mKIAA0617 (MKIAA0617 protein), Mus musculus

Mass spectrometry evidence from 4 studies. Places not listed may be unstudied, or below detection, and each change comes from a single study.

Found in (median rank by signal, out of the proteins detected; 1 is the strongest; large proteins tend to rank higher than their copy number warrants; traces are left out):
  fibroblasts; no. 880 of 7900 (1 study)
  anterior presomitic mesoderm; no. 960 of 7500 (1 study)
  somites; no. 990 of 7500 (1 study)
  posterior presomitic mesoderm; no. 1000 of 7400 (1 study)
  AML12 cells; no. 950 of 4100 (1 study)
  muscle; no. 1200 of 3500 (1 study)